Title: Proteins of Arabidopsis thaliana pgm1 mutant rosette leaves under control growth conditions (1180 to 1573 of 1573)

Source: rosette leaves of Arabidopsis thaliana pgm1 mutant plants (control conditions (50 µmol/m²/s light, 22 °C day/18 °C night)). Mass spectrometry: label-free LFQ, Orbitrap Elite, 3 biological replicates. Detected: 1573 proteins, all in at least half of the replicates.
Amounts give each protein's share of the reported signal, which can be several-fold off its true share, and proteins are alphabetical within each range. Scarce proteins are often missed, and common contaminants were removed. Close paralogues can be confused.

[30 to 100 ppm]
id	protein_id	name
ADK2	Q9LZG0	Adenosine kinase 2
ALY1	Q8L773	THO complex subunit 4A
APP2	Q8RY11	Aminopeptidase P2
ARP4	Q84M92	Actin-related protein 4
AT1G03220.1	AT1G03220.1	Eukaryotic aspartyl protease family protein
At1g09640	O04487	Probable elongation factor 1-gamma 1
At1g16210	AT1G16210	unknown protein
At1g16350	Q9SA34	Inosine-5'-monophosphate dehydrogenase 2
AT1G16810	AT1G16810	unknown protein
AT1G21080	AT1G21080	DNAJ heat shock N-terminal domain-containing protein
At1g29700	AT1G29700	Metallo-hydrolase/oxidoreductase superfamily protein
AT1G29850	AT1G29850	double-stranded DNA-binding family protein
At1g33590	AT1G33590	Leucine-rich repeat (LRR) family protein
At1g43560	Q8L7S9	Thioredoxin Y2, chloroplastic
At1g71950	AT1G71950	Proteinase inhibitor, propeptide
AT1G72640	AT1G72640	NAD(P)-binding Rossmann-fold superfamily protein
At1g78820	Q9ZVA1	EP1-like glycoprotein 1
AT2G21385	AT2G21385	unknown protein
AT2G26750	AT2G26750	soluble epoxide hydrolase
At2g39080	AT2G39080	NAD(P)-binding Rossmann-fold superfamily protein
At3g03100	Q9M9M9	Probable NADH dehydrogenase [ubiquinone] 1 alpha subcomplex subunit 12
At3g05070	AT3G05070	At3g05070
At3g17020	AT3G17020	Adenine nucleotide alpha hydrolases-like superfamily protein
At3g18790	AT3G18790	FUNCTIONS IN: molecular_function unknown
AT3G43540	AT3G43540	Protein of unknown function (DUF1350)
AT3G56130	AT3G56130	biotin/lipoyl attachment domain-containing protein
At3g56290	AT3G56290	unknown protein
AT3G63160.1	AT3G63160.1	FUNCTIONS IN: molecular_function unknown
At4g01897	AT4G01897	unknown protein
AT4G17470	AT4G17470	alpha/beta-Hydrolases superfamily protein
AT4G23820.1	AT4G23820.1	Pectin lyase-like superfamily protein
At4g27585	AT4G27585	SPFH/Band 7/PHB domain-containing membrane-associated protein family
AT4G28706	AT4G28706	pfkB-like carbohydrate kinase family protein
AT4G36190	AT4G36190	Serine carboxypeptidase S28 family protein
At5g06060	Q9LHT0	Tropinone reductase homolog At5g06060
At5g07030	AT5G07030	Eukaryotic aspartyl protease family protein
At5g10920	Q9LEU8	Argininosuccinate lyase, chloroplastic
At5g25590	AT5G25590	Protein of unknown function (DUF630 and DUF632)
At5g44320	AT5G44320	Eukaryotic translation initiation factor 3 subunit 7 (eIF-3)
At5g48790	AT5G48790	Domain of unknown function (DUF1995)
AT5G57860.3	AT5G57860.3	Ubiquitin-like superfamily protein
AT5G58005	AT5G58005	Cytochrome c oxidase, subunit Vib family protein
AT5G63620.2	AT5G63620.2	GroES-like zinc-binding alcohol dehydrogenase family protein
At5g64400	AT5G64400	(thale cress) hypothetical protein
BFRUCT3	Q43348	Acid beta-fructofuranosidase 3, vacuolar
BXL6	Q9LXA8	Probable beta-D-xylosidase 6
CCT4	Q9LV21	T-complex protein 1 subunit delta
CFIS2	Q8GXS3	Pre-mRNA cleavage factor Im 25 kDa subunit 2
CHMP1B/CHMP1A	Q9SSM4	ESCRT-related protein CHMP1B
CSN4	Q8L5U0	COP9 signalosome complex subunit 4
CYCLASE2	Q94JT5	Cyclase-like protein 2
CYP19-4	Q8LDP4	Peptidyl-prolyl cis-trans isomerase CYP19-4
CYSD2	Q9SXS7	Bifunctional L-3-cyanoalanine synthase/cysteine synthase D2
DCD	F4HYF3	Bifunctional D-cysteine desulfhydrase/1-aminocyclopropane-1-carboxylate deaminase, mitochondrial
DEGP8	Q9LU10	Protease Do-like 8, chloroplastic
DHAR2	Q9FRL8	Glutathione S-transferase DHAR2
DHS1	P29976	Phospho-2-dehydro-3-deoxyheptonate aldolase 1, chloroplastic
DJA6	Q9SJZ7	Chaperone protein dnaJ A6, chloroplastic
DTC	Q9C5M0	Mitochondrial dicarboxylate/tricarboxylate transporter DTC
E1-BETA-2/PDH-E1 BETA	O64688	Pyruvate dehydrogenase E1 component subunit beta-3, chloroplastic
EFTS	Q5XF75	Elongation factor Ts, mitochondrial
EXLA1/EXLA3	Q9LZT4	Expansin-like A1
FER1	Q39101	Ferritin-1, chloroplastic
FHIT	F4KEV7	Bifunctional bis(5'-adenosyl)-triphosphatase/adenylylsulfatase FHIT
FKBP18	Q9LM71	Peptidyl-prolyl cis-trans isomerase FKBP18, chloroplastic
FLA7	Q9SJ81	Fasciclin-like arabinogalactan protein 7
FTSH8	Q8W585	ATP-dependent zinc metalloprotease FTSH 8, chloroplastic
G6PD1	Q43727	Glucose-6-phosphate 1-dehydrogenase 1, chloroplastic
GEP	Q8VZF3	Probable glutamyl endopeptidase, chloroplastic
GLX2-4	Q8LDW8	Probable hydroxyacylglutathione hydrolase 2, chloroplastic
GRXS12	Q8LBS4	Monothiol glutaredoxin-S12, chloroplastic
HSP70-4	Q9LHA8	Heat shock 70 kDa protein 4
IBI1	Q9M084	Aspartate--tRNA ligase 2, cytoplasmic
IDH6	Q8LG77	Isocitrate dehydrogenase [NAD] catalytic subunit 6, mitochondrial
KEA1	Q9ZTZ7	K(+) efflux antiporter 1, chloroplastic
LGALDH	O81884	L-galactose dehydrogenase
LOG8	Q84MC2	Cytokinin riboside 5'-monophosphate phosphoribohydrolase LOG8
MBP1	Q9SAV0	Myrosinase-binding protein 1
MDH2	P57106	Malate dehydrogenase 2, cytoplasmic
MPK4	Q39024	Mitogen-activated protein kinase 4
MSBP1	Q9XFM6	Membrane steroid-binding protein 1
NCA1	Q9M2V1	Protein NCA1
NRPB3	Q39211	DNA-directed RNA polymerases II, IV and V subunit 3
NUDT7	Q9SU14	Nudix hydrolase 7
OMT1	Q9FK25	Flavone 3'-O-methyltransferase 1
OVA1	Q9M2T9	Methionine--tRNA ligase, chloroplastic/mitochondrial
OVA9	Q8W4F3	Glutamine--tRNA ligase, cytoplasmic
P5CSB	P54888	Delta-1-pyrroline-5-carboxylate synthase B
PAA1	O81146	Proteasome subunit alpha type-6-A
PAT1	Q02166	Anthranilate phosphoribosyltransferase, chloroplastic
PATL3	Q56Z59	Patellin-3
PBE1	O23717	Proteasome subunit beta type-5-A
PDIL1-3	Q8VX13	Protein disulfide isomerase-like 1-3
PER47	Q9SZB9	Peroxidase 47
PFK7	Q9C5J7	ATP-dependent 6-phosphofructokinase 7
PKP3	Q93Z53	Plastidial pyruvate kinase 3, chloroplastic
PP16-2	Q9C8S6	16 kDa phloem protein 2
PPC1/PPC3	Q9MAH0	Phosphoenolpyruvate carboxylase 1
PRFB1	Q9LVY0	Peptide chain release factor PrfB1, chloroplastic
PYRD	Q8GWP5	Riboflavin biosynthesis protein PYRD, chloroplastic
RAD23D	Q84L30	Ubiquitin receptor RAD23d
RAD52-1	Q9FVV7	DNA repair RAD52-like protein 1, mitochondrial
RBG3	Q9FNR1	Glycine-rich RNA-binding protein 3, mitochondrial
RBP47A	F4I3B3	Polyadenylate-binding protein RBP47A
RDL2	Q9LT77	Probable cysteine protease RDL2
RPL18C/RPL18B	Q940B0	Large ribosomal subunit protein eL18x
RPP3B	Q9LVC9	Large ribosomal subunit protein P3y
RPS7A	Q9C514	Small ribosomal subunit protein eS7z
RZ1C	Q8RWN5	Glycine-rich RNA-binding protein RZ1C
SCPL26	Q9ZQQ0	Serine carboxypeptidase-like 26
SOT17	Q9FZ80	Cytosolic sulfotransferase 17
SPS1	Q94BT0	Sucrose-phosphate synthase 1
STR2	Q24JL3	Thiosulfate/3-mercaptopyruvate sulfurtransferase 2
TIC22	Q9SZB2	Protein TIC 22, chloroplastic
TIF3A1	Q9LD55	Eukaryotic translation initiation factor 3 subunit A
TIM8	Q9XGY4	Mitochondrial import inner membrane translocase subunit TIM8
TRX5	Q39241	Thioredoxin H5
UBA2C	Q9LKA4	UBP1-associated protein 2C
UGE1	Q42605	Bifunctional UDP-glucose 4-epimerase and UDP-xylose 4-epimerase 1
UXS5/UXS3/UXS6	Q9SN95	UDP-glucuronic acid decarboxylase 5
VDAC2	Q9FJX3	Mitochondrial outer membrane protein porin 2
XTH24	P24806	Xyloglucan endotransglucosylase/hydrolase protein 24

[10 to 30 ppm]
gene_or_accession	protein_id	name
4CLL7	Q9M0X9	4-coumarate--CoA ligase-like 7
AARE	Q84LM4	Acylamino-acid-releasing enzyme
ACBP4	Q9MA55	Acyl-CoA-binding domain-containing protein 4
ACS	B9DGD6	Acetyl-coenzyme A synthetase, chloroplastic/glyoxysomal
AGAL2	Q8RX86	Alpha-galactosidase 2
AHASS1	Q93YZ7	Acetolactate synthase small subunit 1, chloroplastic
AHASS2	Q9FFF4	Acetolactate synthase small subunit 2, chloroplastic
AHP3	Q9SAZ5	Histidine-containing phosphotransfer protein 3
AKHSDH1	Q9SA18	Bifunctional aspartokinase/homoserine dehydrogenase 1, chloroplastic
AKR4C8/AKR4C9/AKR4C10	O80944	Aldo-keto reductase family 4 member C8
APG3	Q8RX79	Peptide chain release factor APG3, chloroplastic
APM1	Q8VZH2	Aminopeptidase M1
APP1	F4JQH3	Aminopeptidase P1
APT1	P31166	Adenine phosphoribosyltransferase 1, chloroplastic
APXT	Q42593	L-ascorbate peroxidase T, chloroplastic
ARD4	Q8H185	Acireductone dioxygenase 4
At1g03030	AT1G03030	P-loop containing nucleoside triphosphate hydrolases superfamily protein
AT1G03230.1	AT1G03230.1	Eukaryotic aspartyl protease family protein
At1g04420	AT1G04420	NAD(P)-linked oxidoreductase superfamily protein
AT1G04530.1	AT1G04530.1	Tetratricopeptide repeat (TPR)-like superfamily protein
At1g04850	AT1G04850	ubiquitin-associated (UBA)/TS-N domain-containing protein
At1g05350	O23034	Ubiquitin-like modifier-activating enzyme 5
AT1G06460.1	AT1G06460.1	alpha-crystallin domain 32.1
At1g06650/At5g59530/At1g06640	Q8H1S4	1-aminocyclopropane-1-carboxylate oxidase homolog 3
At1g12800	AT1G12800	Nucleic acid-binding, OB-fold-like protein
At1g15730	AT1G15730	Cobalamin biosynthesis CobW-like protein
AT1G15820.1	AT1G15820.1	light harvesting complex photosystem II subunit 6
At1g16730	AT1G16730	unknown protein 6
AT1G16850.1	AT1G16850.1	unknown protein
AT1G18270	AT1G18270	ketose-bisphosphate aldolase class-II family protein
AT1G21350	AT1G21350	Thioredoxin superfamily protein
At1g28350	F4HWL4	Tyrosine--tRNA ligase 2, cytoplasmic
At1g32220	Q9FVR6	Uncharacterized protein At1g32220, chloroplastic
AT1G35420	AT1G35420	alpha/beta-Hydrolases superfamily protein
AT1G51805.1	AT1G51805.1	Leucine-rich repeat protein kinase family protein
At1g74260	Q9M8D3	Probable phosphoribosylformylglycinamidine synthase, chloroplastic/mitochondrial
At1g79010/At1g16700	Q42599	NADH dehydrogenase [ubiquinone] iron-sulfur protein 8-A, mitochondrial
AT2G04650	AT2G04650	ADP-glucose pyrophosphorylase family protein
At2g17340	Q949P3	Damage-control phosphatase At2g17340
At2g20690	AT2G20690	lumazine-binding family protein
AT2G22400	AT2G22400	S-adenosyl-L-methionine-dependent methyltransferases superfamily protein
AT2G24420	AT2G24420	DNA repair ATPase-related
At2g30930	AT2G30930	unknown protein
At2g33220/MEE4	O49313	NADH dehydrogenase [ubiquinone] 1 alpha subcomplex subunit 13-B
At2g33410	AT2G33410	RNA-binding (RRM/RBD/RNP motifs) family protein
At2g34160	O22969	Uncharacterized protein At2g34160
At2g35605	AT2G35605	SWIB/MDM2 domain superfamily protein
AT2G35830	AT2G35830	unknown protein
At2g37240	Q9ZUU2	Thioredoxin-like protein AAED1, chloroplastic
At2g37400	AT2G37400	Tetratricopeptide repeat (TPR)-like superfamily protein
AT2G37970.1	AT2G37970.1	SOUL heme-binding family protein
At2g40290	Q9SIZ2	Eukaryotic translation initiation factor 2 subunit alpha homolog
At2g45640	O64644	Histone deacetylase complex subunit SAP18
AT2G47640	AT2G47640	Small nuclear ribonucleoprotein family protein
AT3G02900	AT3G02900	unknown protein
AT3G05090.2	AT3G05090.2	Transducin/WD40 repeat-like superfamily protein
At3g05500	Q9MA63	REF/SRPP-like protein At3g05500
At3g05625	AT3G05625	Tetratricopeptide repeat (TPR)-like superfamily protein
AT3G07720.1	AT3G07720.1	Galactose oxidase/kelch repeat superfamily protein
AT3G11450.1	AT3G11450.1	DnaJ domain
At3g15090	AT3G15090	GroES-like zinc-binding alcohol dehydrogenase family protein
At3g15810	Q9LVZ8	Protein LURP-one-related 12
AT3G16760	AT3G16760	Tetratricopeptide repeat (TPR)-like superfamily protein
At3g17900	AT3G17900	unknown protein
AT3G18860	AT3G18860	transducin family protein / WD-40 repeat family protein
At3g45310	Q8RWQ9	Thiol protease aleurain-like
At3g52155	Q94BY1	Uncharacterized protein At3g52155, chloroplastic
At3g58180	Q94JW0	Deoxyhypusine hydroxylase
At3g58600	AT3G58600	Adaptin ear-binding coat-associated protein 1 NECAP-1
At3g59980	AT3G59980	Nucleic acid-binding, OB-fold-like protein
At3g62110	AT3G62110	Pectin lyase-like superfamily protein
At4g03150	AT4G03150	unknown protein
At4g13550	AT4G13550	triglyceride lipases
At4g20830	Q9SVG4	Berberine bridge enzyme-like 19
AT4G21580	AT4G21580	oxidoreductase, zinc-binding dehydrogenase family protein
At4g22670	Q93YR3	FAM10 family protein At4g22670
AT4G28300	AT4G28300	Protein of unknown function (DUF1421)
At4g34730	O65693	Probable ribosome-binding factor A, chloroplastic
At4g36945	AT4G36945	PLC-like phosphodiesterases superfamily protein
AT4G37550	AT4G37550	Acetamidase/Formamidase family protein
At5g02940	Q8VZM7	Putative ion channel POLLUX-like 1
At5g03430	AT5G03430	phosphoadenosine phosphosulfate (PAPS) reductase family protein
AT5G04830	AT5G04830	Nuclear transport factor 2 (NTF2) family protein
AT5G08540.1	AT5G08540.1	unknown protein
At5g10460	AT5G10460	Haloacid dehalogenase-like hydrolase (HAD) superfamily protein
AT5G11480.1	AT5G11480.1	P-loop containing nucleoside triphosphate hydrolases superfamily protein
AT5G12240	AT5G12240	unknown protein
At5g14590	Q8LPJ5	Isocitrate dehydrogenase [NADP], chloroplastic/mitochondrial
At5g19050	AT5G19050	alpha/beta-Hydrolases superfamily protein
At5g26710	O82462	Glutamate--tRNA ligase, cytoplasmic
At5g27390	AT5G27390	Mog1/PsbP/DUF1795-like photosystem II reaction center PsbP family protein
AT5G35680	AT5G35680	Nucleic acid-binding, OB-fold-like protein
At5g35970	AT5G35970	P-loop containing nucleoside triphosphate hydrolases superfamily protein
AT5G37360.1	AT5G37360.1	unknown protein
AT5G40490.1	AT5G40490.1	RNA-binding (RRM/RBD/RNP motifs) family protein
At5g42220	AT5G42220	Ubiquitin-like superfamily protein
AT5G56350.1	AT5G56350.1	Pyruvate kinase family protein
At5g63180	Q93Z25	Probable pectate lyase 22
AT5G64250	AT5G64250	Aldolase-type TIM barrel family protein
At5g64430	AT5G64430	Octicosapeptide/Phox/Bem1p family protein
ATJ2	P42825	Chaperone protein dnaJ 2
BRN1	Q8LFS6	RNA-binding protein BRN1
BRO1	F4HXZ1	Vacuolar-sorting protein BRO1
BTF3	Q9SMW7	Basic transcription factor 3
CAR7	Q9SSL1	Protein C2-DOMAIN ABA-RELATED 7
CATHB2/CATHB1	Q93VC9	Cathepsin B-like protease 2
CCD4	O49675	Probable carotenoid cleavage dioxygenase 4, chloroplastic
CGS1	P55217	Cystathionine gamma-synthase 1, chloroplastic
CIP1	F4JZY1	COP1-interactive protein 1
CLPP2	Q9FN42	ATP-dependent Clp protease proteolytic subunit 2, mitochondrial
CNX1	Q39054	Molybdopterin biosynthesis protein CNX1
CRD1	Q9M591	Magnesium-protoporphyrin IX monomethyl ester [oxidative] cyclase, chloroplastic
CRR41	Q9C685	Protein CHLORORESPIRATORY REDUCTION 41, chloroplastic
CRT1	O04151	Calreticulin-1
CSY4	P20115	Citrate synthase 4, mitochondrial
CXE7	Q9ZQ91	Probable carboxylesterase 7
CYOP	Q949P2	Probable cytosolic oligopeptidase A
CYSD1	Q9S6Z7	Bifunctional L-3-cyanoalanine synthase/cysteine synthase D1
DPE1	Q9LV91	4-alpha-glucanotransferase DPE1, chloroplastic/amyloplastic
DRMH1	P93017	Dormancy-associated protein homolog 1
DRP1C	Q8LF21	Phragmoplastin DRP1C
DRP1E	Q9FNX5	Phragmoplastin DRP1E
DSK2A	Q9SII9	Ubiquitin domain-containing protein DSK2a
DUT	Q9STG6	Deoxyuridine 5'-triphosphate nucleotidohydrolase
EIF(ISO)4E	O04663	Eukaryotic translation initiation factor isoform 4E
EMB2761	F4IFC5	Threonine--tRNA ligase, chloroplastic/mitochondrial 2
EMB2768	Q9M876	Tyrosine--tRNA ligase, chloroplastic/mitochondrial
ETFA	Q9C6I6	Electron transfer flavoprotein subunit alpha, mitochondrial
ETFB	Q9LSW8	Electron transfer flavoprotein subunit beta, mitochondrial
EXA1	Q9FMM3	Protein ESSENTIAL FOR POTEXVIRUS ACCUMULATION 1
FAHD1/FAHD2	Q93ZE5	Oxaloacetate tautomerase FAHD1, mitochondrial
FAMT	Q9FYC4	Farnesoic acid carboxyl-O-methyltransferase
FDC2	Q9C7Y4	Ferredoxin C 2, chloroplastic
FER3	Q9LYN2	Ferritin-3, chloroplastic
FIP1	Q9SE96	GEM-like protein 1
FIS1A	Q9M1J1	Mitochondrial fission 1 protein A
FKBP20-1	Q9M2S7	Peptidyl-prolyl cis-trans isomerase FKBP20-1
FLOT1	Q501E6	Flotillin-like protein 1
FLU	Q940U6	Protein FLUORESCENT IN BLUE LIGHT, chloroplastic
FYPP3/FYPP1	Q9LHE7	Phytochrome-associated serine/threonine-protein phosphatase 3
GER2	Q9LMU0	Putative GDP-L-fucose synthase 2
GET3B	A1L4Y1	ATPase GET3B
GGR	Q39108	Heterodimeric geranylgeranyl pyrophosphate synthase small subunit, chloroplastic
GLB1	Q9ZST4	Nitrogen regulatory protein P-II homolog
GLCNAC1PUT2/GLCNAC1PUT1	O64765	UDP-N-acetylglucosamine diphosphorylase 2
GNAT7	Q94AC8	GCN5-related N-acetyltransferase 7, chloroplastic
GPP2	Q8VZP1	(DL)-glycerol-3-phosphatase 2
GRP3S	Q9ZSJ6	Glycine-rich protein 3 short isoform
GSDA	Q94BU8	Guanosine deaminase
GSH2	P46416	Glutathione synthetase, chloroplastic
GSTU5	P46421	Glutathione S-transferase U5
HEMA1	P42804	Glutamyl-tRNA reductase 1, chloroplastic
HISN2	O82768	Histidine biosynthesis bifunctional protein hisIE, chloroplastic
HMT-2	Q9M1W4	Homocysteine S-methyltransferase 2
HSCB	Q8L7K4	Iron-sulfur cluster co-chaperone protein HscB homolog
HSP70-16	Q9SAB1	Heat shock 70 kDa protein 16
HSP70-2/HSP70-18	P22954	Heat shock 70 kDa protein 2
HY2	Q9SR43	Phytochromobilin:ferredoxin oxidoreductase, chloroplastic
IDD5	Q9ZUL3	Protein indeterminate-domain 5, chloroplastic
IF3-4	Q94B52	Translation initiation factor IF3-4, chloroplastic
IGPS	P49572	Indole-3-glycerol phosphate synthase, chloroplastic
IMPL1	Q94F00	Phosphatase IMPL1, chloroplastic
IPP2	Q42553	Isopentenyl-diphosphate Delta-isomerase II, chloroplastic
KAB1	O23016	Probable voltage-gated potassium channel subunit beta
LACS6	Q8LPS1	Long chain acyl-CoA synthetase 6, peroxisomal
LARP6B	O80567	La-related protein 6B
LHCB4.1	Q07473	Chlorophyll a-b binding protein CP29.1, chloroplastic
LIP2	Q9SXP7	Octanoyltransferase LIP2, mitochondrial
LTP6	Q9LDB4	Non-specific lipid-transfer protein 6
LUT2	Q38932	Lycopene epsilon cyclase, chloroplastic
MAP1B	Q9FV52	Methionine aminopeptidase 1B, chloroplastic
MOR1	Q94FN2	Protein MOR1
MRF1	Q94BR1	MA3 DOMAIN-CONTAINING TRANSLATION REGULATORY FACTOR 1
MSRB1	Q9C8M2	Peptide methionine sulfoxide reductase B1, chloroplastic
MTHFR2	O80585	Methylenetetrahydrofolate reductase (NADH) 2
NAA15	Q8VZM1	N-terminal acetyltransferase A complex auxiliary subunit NAA15
NAGK	Q9SCL7	Acetylglutamate kinase, chloroplastic
NAP1;2	Q9ZUP3	Nucleosome assembly protein 1;2
NDPK3/NDK4	O49203	Nucleoside diphosphate kinase III, chloroplastic/mitochondrial
NIFU1	Q93W77	NifU-like protein 1, chloroplastic
NSP5	Q93XW5	Thiohydroximate-O-sulfate sulfur/sulfate-lyase (nitrile-forming) NSP5
NUDT14	Q9SZ63	Nudix hydrolase 14, chloroplastic
NUP62	Q8L7F7	Nuclear pore complex protein NUP62
OEP24B	Q8H0Y1	Outer envelope pore protein 24B, chloroplastic
OEP64	Q9LVH5	Outer envelope protein 64, chloroplastic
OTU5	Q9LYC7	OVARIAN TUMOR DOMAIN-containing deubiquitinating enzyme 5
OVA7	Q8RWT8	Serine--tRNA ligase, chloroplastic/mitochondrial
PAD2	O24616	Proteasome subunit alpha type-7-B
PANK2	Q8L5Y9	Pantothenate kinase 2
PCNA	Q9M7Q7	Proliferating cellular nuclear antigen 1
PDS	Q07356	15-cis-phytoene desaturase, chloroplastic/chromoplastic
PER51	Q9SZE7	Peroxidase 51
PFD1	Q94AF7	Prefoldin subunit 1
PHB2	Q9ZNT7	Prohibitin-2, mitochondrial
PHOS34	Q8L4N1	Universal stress protein PHOS34
PME44/PME32	Q9SMY7	Probable pectinesterase/pectinesterase inhibitor 44
PNSL1	O80634	Photosynthetic NDH subunit of lumenal location 1, chloroplastic
PNSL3	Q9SGH4	Photosynthetic NDH subunit of lumenal location 3, chloroplastic
PRP19A	Q94BR4	Pre-mRNA-processing factor 19 homolog 1
PTP1	O82656	Protein-tyrosine-phosphatase PTP1
PUR2	P52420	Phosphoribosylamine--glycine ligase, chloroplastic
PYD1	Q9LVI9	Dihydropyrimidine dehydrogenase (NADP(+)), chloroplastic
QCR9	Q9LXJ2	Cytochrome b-c1 complex subunit 9, mitochondrial
RACK1A	O24456	Small ribosomal subunit protein RACK1z
RAD52-2	Q9FIJ4	DNA repair RAD52-like protein 2, chloroplastic
RBG4	Q9LIS2	Glycine-rich RNA-binding protein 4, mitochondrial
RBP47B	Q0WW84	Polyadenylate-binding protein RBP47B
RBSK	A1A6H3	Ribokinase
RECA	Q39199	DNA repair protein recA homolog 1, chloroplastic
RFNR2/RFNR1	Q9S9P8	Ferredoxin--NADP reductase, root isozyme 2, chloroplastic
RGLG4	Q9SAL0	E3 ubiquitin-protein ligase RGLG4
RGP5	Q9FFD2	Probable UDP-arabinopyranose mutase 5
RH6	Q94BV4	DEAD-box ATP-dependent RNA helicase 6
RPA3B	Q6NLG7	Replication protein A 14 kDa subunit B
RPL4D	P49691	Large ribosomal subunit protein uL4y
RPN1A/RPN1B	Q9SIV2	26S proteasome non-ATPase regulatory subunit 2 homolog A
RPN2	Q93Z16	Dolichyl-diphosphooligosaccharide--protein glycosyltransferase subunit 2
RPN2A	O48844	26S proteasome non-ATPase regulatory subunit 1 homolog A
RPS13	P42732	Small ribosomal subunit protein uS13c
rps3	P56798	Small ribosomal subunit protein uS3c
rps8	P56801	Small ribosomal subunit protein uS8c
RPT2A/RPT2B	Q9SZD4	26S proteasome regulatory subunit 4 homolog A
RPT4A	Q9SEI3	26S proteasome regulatory subunit 10B homolog A
SCPL46	Q8VY01	Serine carboxypeptidase-like 46
SH3P1	Q9C865	SH3 domain-containing protein 1
SH3P2	Q8VWF1	SH3 domain-containing protein 2
SIRB	Q84JH7	Sirohydrochlorin ferrochelatase, chloroplastic
SKD1	Q9ZNT0	Protein SUPPRESSOR OF K(+) TRANSPORT GROWTH DEFECT 1
SS3	F4IAG2	Starch synthase 3, chloroplastic/amyloplastic
STA1	Q9ZT71	Protein STABILIZED1
STR11	Q0WWT7	Rhodanese-like domain-containing protein 11, chloroplastic
SWO1	F4JP43	Protein SWOLLEN 1
TATA	Q9LKU2	Sec-independent protein translocase protein TATA, chloroplastic
TIF3B1	Q9C5Z1	Eukaryotic translation initiation factor 3 subunit B
TIF3D1	P56820	Eukaryotic translation initiation factor 3 subunit D
TIF3E1	Q9C5Z3	Eukaryotic translation initiation factor 3 subunit E
TOC75-3	Q9STE8	Protein TOC75-3, chloroplastic
TPS5	O23617	Alpha,alpha-trehalose-phosphate synthase [UDP-forming] 5
TRPA1	O22765	Tryptophan synthase alpha chain
TUBA1	P11139	Tubulin alpha-1 chain
U2A'	P43333	U2 small nuclear ribonucleoprotein A'
UBA1	P93028	Ubiquitin-activating enzyme E1 1
UBP12/UBP13	Q9FPT1	Ubiquitin C-terminal hydrolase 12
UEV1C	Q9SJ44	Ubiquitin-conjugating enzyme E2 variant 1C
UGT71B1	Q9LSY9	UDP-glycosyltransferase 71B1
UROS	O48721	Uroporphyrinogen-III synthase, chloroplastic
VEP1	Q9STX2	3-oxo-Delta(4,5)-steroid 5-beta-reductase
VHA-a3	Q8W4S4	V-type proton ATPase subunit a3
VIP1	F4J8C6	Inositol hexakisphosphate and diphosphoinositol-pentakisphosphate kinase VIP1
VSR3/VSR4	O80977	Vacuolar-sorting receptor 3
VTI11	Q9SEL6	Vesicle transport v-SNARE 11
WEB1	O48724	Protein WEAK CHLOROPLAST MOVEMENT UNDER BLUE LIGHT 1
XK1	Q8L794	D-ribulose kinase
YCF54	Q9LVM3	Protein YCF54, chloroplastic

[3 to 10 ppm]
gene_or_accession	accession	name
AK2/AK3/AK1	O23653	Aspartokinase 2, chloroplastic
At1g21660	AT1G21660	Chaperone DnaJ-domain superfamily protein
At3g09350	AT3G09350	Fes1A
At3g27570	AT3G27570	Sucrase/ferredoxin-like family protein
AT3G54760	AT3G54760	dentin sialophosphoprotein-related
At4g27740	Q2V3E2	Protein yippee-like At4g27740
AT4G28480	AT4G28480	DNAJ heat shock family protein
At5g23890	AT5G23890	LOCATED IN: mitochondrion, chloroplast thylakoid membrane, chloroplast, plastid, chloroplast envelope
CAR8/CAR1	O49303	Protein C2-DOMAIN ABA-RELATED 8
CB5-A	Q9FDW8	Cytochrome b5 isoform A
CRR6	O82258	Protein CHLORORESPIRATORY REDUCTION 6, chloroplastic
EIF4E1	O23252	Eukaryotic translation initiation factor 4E-1
EMB1796	Q9M3A8	Pentatricopeptide repeat-containing protein At3g49240, mitochondrial
HAT	Q9M2N5	Zinc finger BED domain-containing protein DAYSLEEPER
MFP2	Q9ZPI5	Peroxisomal fatty acid beta-oxidation multifunctional protein MFP2
Mge1	Q9FLP3	GrpE protein homolog 1, mitochondrial
RHIP1	Q84K90	RGS1-HXK1-interacting protein 1
RPI1	Q9C998	Probable ribose-5-phosphate isomerase 1